## Homo sapiens GCFC2 Intron Large complex component GCFC2 (entries 1 to 174 of 348)

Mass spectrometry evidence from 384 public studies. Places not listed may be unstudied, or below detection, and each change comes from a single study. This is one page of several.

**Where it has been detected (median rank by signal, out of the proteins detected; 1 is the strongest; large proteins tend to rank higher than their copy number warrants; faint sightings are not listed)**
- hESC-derived organoids	rank 600 of 7200 (1 study)
- OMM2.5 cells	rank 540 of 3400 (1 study)
- hematopoietic stem cells	rank 660 of 3500 (1 study)
- imBMEP-A cells	rank 700 of 3500 (1 study)
- Flp-In 293 cells	rank 1600 of 7700 (1 study)
- HEK293 Flp-In cells	rank 1900 of 8400 (1 study)
- MO3.13 cells	rank 1300 of 3200 (1 study)
- SNU-C5 cells (Homo sapiens with Escherichia coli)	rank 2300 of 9100 (1 study)
- SNU-C5 cells	rank 2200 of 8000 (1 study)
- OCI-Ly1 cells	rank 2200 of 7900 (1 study)
- prostate tumor orthograft (Homo sapiens with Mus musculus)	rank 1400 of 3000 (1 study)
- blastocyst	rank 2000 of 5800 (1 study)
- RC-K8 cells	rank 2400 of 7800 (1 study)
- RKO cells	rank 2300 of 7000 (5 studies, 1600 to 3000)
- prostate cancer cells	rank 2500 of 8400 (2 studies, 1800 to 3300)
- A549 cells (Homo sapiens with Simian adenovirus Y25 with Severe acute respiratory syndrome coronavirus 2)	rank 2300 of 6400 (1 study)
- A375R cells	rank 2200 of 5600 (1 study)
- cancer cell lines	rank 2500 of 6900 (2 studies, 2300 to 2600)
- HFFF-TERT fibroblasts (Homo sapiens with Human betaherpesvirus 5)	rank 2700 of 7800 (1 study)
- GSC456 glioblastoma stem cells	rank 2600 of 7000 (1 study)
- HEK293A cells	rank 2100 of 4400 (1 study)
- patient-derived glioblastoma cells	rank 2000 of 4100 (1 study)
- 1321N1 cells	rank 3300 of 11000 (1 study)
- H1299 cells	rank 2800 of 7500 (2 studies, 2700 to 2900)
- D283 Med cells	rank 3200 of 9600 (1 study)
- renal proximal tubular epithelial cells (Homo sapiens with BK polyomavirus)	rank 2900 of 7500 (1 study)
- T-REx-293 cells	rank 3100 of 8900 (1 study)
- LM2 cells	rank 2900 of 7400 (1 study)
- QBI-293 cells	rank 2800 of 7000 (1 study)
- PEO1 cells	rank 2700 of 6300 (1 study)
- lymphoma cell lines	rank 3300 of 9100 (1 study)
- HCT-15 cells	rank 2600 of 5900 (2 studies, 2200 to 3100)
- NCI-H1568 cells	rank 2900 of 7200 (1 study)
- renal proximal tubular epithelial cells	rank 3000 of 7500 (1 study)
- MDA-MB-231 cells	rank 2800 of 6400 (11 studies, middle half 2600 to 4200)
- A673 cells	rank 2700 of 5900 (2 studies, 2500 to 2800)
- melanoma cells	rank 3000 of 7400 (1 study)
- Ewing sarcoma xenograft tumors (Homo sapiens with Mus musculus)	rank 2600 of 5600 (1 study)
- HEK293T cells	rank 2700 of 5800 (34 studies, middle half 2200 to 3000)
- urothelial cells	rank 3100 of 7500 (1 study)
- A2780 cells	rank 3100 of 7600 (2 studies, 3000 to 3200)
- SK-BR-3 cells	rank 2700 of 5700 (2 studies, 1700 to 3700)
- KBM-7 cells	rank 3100 of 7500 (1 study)
- K029A cells	rank 2900 of 6600 (1 study)
- OV81.2 cells	rank 3100 of 7200 (1 study)
- COR-L24 cells	rank 3300 of 8500 (1 study)
- fibroblasts (Homo sapiens with Human betaherpesvirus 5)	rank 3000 of 6900 (1 study)
- THP-1 macrophages	rank 2900 of 6300 (2 studies, 2500 to 3300)
- urothelial cells (Homo sapiens with BK polyomavirus)	rank 3100 of 7500 (1 study)
- BeWo b30 cells	rank 2100 of 3400 (1 study)
- Mast97 cells	rank 3500 of 8700 (1 study)
- iPSC-derived myoblasts	rank 2800 of 5700 (1 study)
- MOLT-4 cells	rank 2800 of 5600 (2 studies, 2800 to 2900)
- HAP1 cells	rank 3200 of 7100 (10 studies, middle half 2500 to 3900)
- MAST109 cells	rank 3500 of 8700 (1 study)
- dermal microvascular endothelial cells	rank 3100 of 6700 (2 studies, 2900 to 3300)
- foreskin fibroblasts	rank 3200 of 7200 (1 study)
- KG-1 cells	rank 3000 of 6000 (1 study)
- T2 cells	rank 2600 of 4700 (1 study)
- MelJuSo cells	rank 2700 of 5000 (2 studies, 1900 to 3600)
- HEK293 cells	rank 3200 of 7100 (28 studies, middle half 2400 to 3600)
- SeAx cells	rank 2300 of 3500 (1 study)
- HEK293T cells (Homo sapiens with Severe acute respiratory syndrome coronavirus 2)	rank 2800 of 5200 (1 study)
- VCaP cells	rank 3100 of 6300 (2 studies, 2900 to 3200)
- BT40 cells	rank 2600 of 4600 (1 study)
- KM12 cells	rank 3200 of 6700 (1 study)
- HaCaT cells (Homo sapiens with Human alphaherpesvirus 1)	rank 3200 of 6600 (1 study)
- mammary xenograft tumor (Homo sapiens with Mus musculus)	rank 3500 of 8100 (1 study)
- HMy2.C1R cells	rank 3500 of 7700 (1 study)
- H460 cells	rank 3200 of 6500 (1 study)
- cultured breast cell line	rank 3300 of 6900 (1 study)
- LNCaP AI cells	rank 3300 of 6700 (1 study)
- Ishikawa cells	rank 3300 of 6800 (1 study)
- A549-ACE2 cells (Homo sapiens with Severe acute respiratory syndrome coronavirus 2)	rank 3000 of 5700 (2 studies, 2400 to 3700)
- Expi293F cells	rank 2300 of 3400 (1 study)
- KCNR cells	rank 3800 of 8700 (1 study)
- T-ALL cells	rank 3500 of 7500 (1 study)
- THP-1 macrophages (Homo sapiens with Vaccinia virus)	rank 3500 of 7200 (1 study)
- germinal vesicle oocytes	rank 3200 of 6000 (1 study)
- Hep3B2.1-7 cells	rank 3300 of 6600 (1 study)
- hTERT RPE-1 cells	rank 3600 of 7800 (2 studies, 2300 to 5000)
- RD cells	rank 3600 of 7700 (2 studies, 2400 to 4900)
- PANC-1 cells	rank 3500 of 7200 (4 studies, 2900 to 3700)
- MIA PaCa-2 cells	rank 3400 of 6800 (5 studies, 2100 to 4600)
- U2OS cells	rank 3500 of 7000 (10 studies, middle half 3000 to 4300)
- Jurkat cells	rank 3500 of 7100 (10 studies, middle half 2800 to 4200)
- UT-7 cells	rank 3200 of 5900 (1 study)
- A-498 cells	rank 3600 of 7400 (1 study)
- A549-ACE2 cells	rank 3200 of 5700 (2 studies, 2500 to 3900)
- SW480 cells	rank 3800 of 8200 (4 studies, 3200 to 5200)
- NCI-H660 cells	rank 4100 of 9500 (1 study)
- stem cell-derived islets	rank 2900 of 4700 (1 study)
- PSN1 cells	rank 4000 of 8900 (1 study)
- NALM-6 cells	rank 3800 of 8100 (1 study)
- liver	rank 3500 of 7000 (3 studies, 3200 to 4900)
- PC-3 cells	rank 3700 of 7500 (5 studies, 3400 to 4400)
- placenta barrier model	rank 3500 of 7000 (1 study)
- MM.1S cells	rank 3600 of 7000 (3 studies, 2300 to 4200)
- SNU-423 cells	rank 3500 of 6600 (1 study)
- OCI-AML5 cells	rank 3300 of 5900 (1 study)
- DAOY cells	rank 3600 of 7000 (1 study)
- vertebra bone marrow	rank 3200 of 5400 (1 study)
- umbilical vein endothelial cells	rank 3300 of 5900 (2 studies, 2700 to 3900)
- U251 cells	rank 3500 of 6600 (2 studies, 3100 to 3900)
- Ramos cells	rank 3500 of 6600 (1 study)
- NCI-H929 cells	rank 4000 of 8500 (1 study)
- SW620 cells	rank 3700 of 7200 (2 studies, 3600 to 3800)
- MDA-MB-468 cells	rank 3600 of 6700 (3 studies, 3400 to 4700)
- KG-1a cells	rank 3400 of 6000 (1 study)
- SH-SY5Y cells	rank 3900 of 8000 (10 studies, middle half 3800 to 4200)
- BT-549 cells	rank 3800 of 7500 (1 study)
- AsPC-1 cells	rank 3600 of 6700 (1 study)
- mesenchymal stem cells	rank 3600 of 6900 (2 studies, 3100 to 4200)
- JJN-3 cells	rank 4000 of 8400 (1 study)
- MDA-MB-231-LM2 cells	rank 3300 of 5600 (1 study)
- 2-cell embryo	rank 3500 of 6100 (1 study)
- SK-N-BE(2) cells (Homo sapiens with Human alphaherpesvirus 3)	rank 3300 of 5600 (1 study)
- HepG2 cells	rank 3900 of 7800 (11 studies, middle half 3600 to 4600)
- 22Rv1 cells	rank 3500 of 6000 (5 studies, 3100 to 3700)
- MM6 cells	rank 3500 of 5900 (1 study)
- THP-1 cells	rank 3500 of 6100 (6 studies, 2200 to 4400)
- GAMG cells	rank 3900 of 7400 (1 study)
- HCT116 cells	rank 3900 of 7300 (12 studies, middle half 3500 to 4400)
- SD-1 cells	rank 3400 of 5700 (1 study)
- AML cells	rank 3500 of 6000 (3 studies, 2600 to 4400)
- mammary epithelial and breast cancer cell lines	rank 3000 of 4300 (1 study)
- induced pluripotent stem cells	rank 4100 of 8000 (6 studies, 2800 to 5200)
- TIG-3 cells	rank 3700 of 6700 (1 study)
- cancer-associated fibroblasts	rank 3700 of 6400 (1 study)
- A375 cells	rank 3800 of 6800 (7 studies, 1300 to 4300)
- embryoid bodies	rank 3900 of 7200 (1 study)
- peripheral blood mononuclear cells	rank 3400 of 5500 (2 studies, 2800 to 4100)
- cultured cancer cells	rank 4200 of 8300 (1 study)
- SK-N-BE(2) cells	rank 3700 of 6600 (2 studies, 3100 to 4400)
- U937 cells	rank 3900 of 7300 (1 study)
- fibroblasts	rank 3800 of 6800 (1 study)
- EA.hy926 cells	rank 4100 of 7900 (2 studies, 4100 to 4200)
- GP2d cells	rank 3700 of 6200 (1 study)
- EOL-1 cells	rank 3600 of 5900 (1 study)
- brain endothelial cells	rank 4300 of 8500 (1 study)
- pelvis bone marrow	rank 3500 of 5500 (1 study)
- A549 cells	rank 4000 of 7300 (13 studies, middle half 3500 to 5000)
- SNU-387 cells	rank 3700 of 6300 (2 studies, 2900 to 4600)
- ovarian tumor	rank 4200 of 8100 (2 studies, 3800 to 4700)
- HFFF-TERT fibroblasts	rank 3900 of 6900 (2 studies, 3800 to 4000)
- HCCLM3 cells	rank 3600 of 5800 (1 study)
- ME-1 cells	rank 3600 of 5800 (1 study)
- SET-2 cells	rank 3700 of 5900 (1 study)
- LS180 cells	rank 5000 of 11000 (1 study)
- skeletal muscle	rank 3400 of 5100 (1 study)
- K562 cells	rank 4200 of 7700 (9 studies, middle half 2600 to 4400)
- HFFF-TERT fibroblasts (Homo sapiens with Vaccinia virus)	rank 4000 of 6900 (2 studies, 3900 to 4100)
- DU145 cells	rank 3700 of 6000 (1 study)
- JeKo-1 cells	rank 3600 of 5500 (1 study)
- KYSE-270 cells	rank 4400 of 8300 (1 study)
- Huh7 cells (Homo sapiens with SARS coronavirus)	rank 3900 of 6500 (1 study)
- VL-17A cells	rank 3800 of 6100 (1 study)
- IMR-90 cells	rank 4200 of 7500 (1 study)
- sperm	rank 4000 of 6800 (2 studies, 3200 to 4800)
- colorectal cancer organoids	rank 3900 of 6200 (1 study)
- SUM159PT cells	rank 4000 of 6800 (2 studies, 4000 to 4100)
- endothelial colony forming cells	rank 4500 of 8300 (1 study)
- pancreatic islets	rank 4100 of 6900 (1 study)
- ML-2 cells	rank 3700 of 5800 (1 study)
- A431 cells	rank 4400 of 8000 (2 studies, 3700 to 5100)
- Merkel cell carcinoma xenograft tumor (Homo sapiens with Mus musculus)	rank 5100 of 11000 (1 study)
- OCI-AML2 cells	rank 3800 of 6100 (1 study)
- ovarian clear cell carcinoma cells	rank 3900 of 6100 (1 study)
- aortic endothelial cells	rank 4600 of 8600 (1 study)
- NB4 cells	rank 3800 of 6000 (1 study)
- OPM-2 cells	rank 4400 of 8100 (1 study)
- MCF7 cells	rank 4500 of 8300 (4 studies, 3600 to 5300)
- NCI-H2030 cells	rank 3900 of 6200 (1 study)
- RS4;11 cells	rank 3800 of 5800 (1 study)